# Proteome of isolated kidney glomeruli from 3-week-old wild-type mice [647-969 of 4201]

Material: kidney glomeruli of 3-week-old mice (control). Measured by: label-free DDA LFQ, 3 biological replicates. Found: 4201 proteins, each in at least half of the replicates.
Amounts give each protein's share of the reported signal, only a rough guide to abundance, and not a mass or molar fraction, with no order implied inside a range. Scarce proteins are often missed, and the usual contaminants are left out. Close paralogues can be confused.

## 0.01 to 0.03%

- Aadac
- Abat
- Abcg2
- Acad11
- Ace
- Acly
- Acot1
- Acot9/Acot10
- Acy3
- Adam10
- Add1
- Afg3l2
- Ahcyl2
- Aif1l
- Ak1
- Ak2
- Akr1b7
- Akr7a2
- Aldh3a2
- Aldh7a1
- Alpl
- Alyref
- Ank3
- Ap1b1
- Ap1g1
- Ap1m1
- Ap3b1
- Ap3d1
- Api5
- Arhgef40
- Arpc1a
- Arrb1
- As3mt
- Atad3a
- Atl3
- Atp1b3
- Atp2a3
- Atp5f1d
- Atp5me
- Atp6v0d1
- Atp6v1b2
- Atp6v1d
- Atp6v1g1
- Bcam
- C1qbp
- Cab39
- Capn1
- Capns1
- Cav1
- Cavin1
- Cbx3
- Cd151
- Cdc42bpb
- Ces1d
- Cgnl1
- Chmp4b
- Ckap5
- Clint1
- Clip1
- Cmpk1
- Cnn3
- Col4a2
- Col4a4
- Col6a3
- Coq9
- Coro2b
- Cpt1b
- Cryzl2
- Csde1
- Cth
- Ctsb
- Ctsd
- Cyb5b
- Cycs
- Cyp2d26
- Cyp4b1
- Dab2
- Dbn1
- Dbnl
- Ddah1
- Ddah2
- Ddn
- Ddx17
- Ddx6
- Dek
- Dhrs1
- Dhx15
- Dnaja1
- Dnaja2
- Dnajc13
- Dnm1l
- Dnpep
- Dync1li1
- Eef1b
- Efhd2
- Eftud2
- Eif2s1
- Eif3b
- Eif3c
- Eif3e
- Eif3l
- Eif4a2
- Eif4g1
- Eif4h
- Elavl1
- Emc1
- Eml2
- Entpd5
- Ephx2
- Ermp1
- Esyt1
- Fah
- FAM120A
- Fhl1
- Fis1
- Fkbp1a
- Fscn1
- Galc
- Gcdh
- Gdi1
- Glo1
- Gls
- Gm20425
- Gnas
- Gnb2
- Gpx4
- Grhpr
- Gsr
- Gstz1
- Hgd
- Hibch
- Hint1
- Hmgcl
- Hnrnpab
- Hnrnpul1
- Hoga1
- Hsd11b2
- Hspe1
- Hspg2
- Hsph1
- Iars2
- Ilf3
- Impa1
- Ipo5
- Isyna1
- Itgav
- Kank4
- Kars1
- Keg1
- Khsrp
- Ktn1
- Lactb2
- Lamp2
- Lap3
- Lbr
- Lima1
- Lman2
- Lmcd1
- Lpp
- Lrrfip1
- Mapk1
- Marcks
- Mccc2
- Mecp2
- Mlec
- Mpc2
- Msra
- Mtap
- Mtch2
- Mvp
- Mybbp1a
- Myh14
- Ndufa12
- Ndufa5
- Ndufb11
- Ndufb3
- Ndufs6
- Ndufs8
- Ndufv3
- Nomo1
- Nop56
- Npepps
- Npl
- Nup85
- Pa2g4
- Pafah1b1
- Pak2
- Pals1
- Papss2
- Pcbp2
- Pdgfrb
- Pdlim2
- Pdlim5
- Pds5a
- Pdxk
- Pepd
- Pfkm
- Pfkp
- Pgm2
- Pgrmc1
- Pipox
- Pitpna
- Pitrm1
- Plpp1
- Plpp3
- Ppa2
- Ppp1r12a
- Prdx4
- Prep
- Prodh
- Psma3
- Psma4
- Psma5
- Psma6
- Psma7
- Psmb1
- Psmc1
- Psmc2
- Psmc4
- Psmc5
- Psmc6
- Psmd11
- Psmd13
- Psmd3
- Psmd5
- Psmd6
- Ptbp3
- Pter
- Ptges3
- Pura
- Purb
- Pygb
- Qdpr
- Rab2a
- Rab5a
- Rai14
- Raly
- Ranbp2
- Rars1
- Rbbp4
- Rdh7
- Rpl13a
- Rpl18a
- Rpl19
- Rpl24
- Rpl27a
- Rpl32
- Rpl34
- Rpl9
- Rplp2
- Rps10
- Rps12
- Rps15a
- Rps17
- Rps26
- Rpsa
- Rtcb
- Rtn3
- Ruvbl2
- Samhd1
- Sardh
- Sars1
- Scin
- Sdhc
- Sec23a
- Septin9
- Serpinb1a
- Sf3a1
- Sfxn3
- Slc25a1
- Slc25a20
- Slc34a1
- Slc5a2
- Slc7a8
- Smarcc2
- Smc1a
- Smc3
- Snrnp70
- Snrpd2
- Snrpd3
- Snx1
- Snx12
- Snx2
- Snx6
- Sqor
- Srsf2
- Srsf3
- Srsf4
- Srsf7
- St13
- Stt3b
- Sult1d1
- Syncrip
- Syne2
- Timm44
- Tjp2
- Tln2
- Tm9sf2
- Tmed10
- Tmt1a
- Top1
- Tpm3
- Tpp1
- Tpt1
- Trim28
- Twf1
- Txndc5
- Txnl1
- Ube2l3
- Ube2n
- Ubr4
- Ugp2
- Upf1
- Uqcrq
- Uso1
- Vamp3
- Vars1
- Vps26a
- Vps29
- Vwa5a
- Wars1
- Xpo1
- Zc3h7b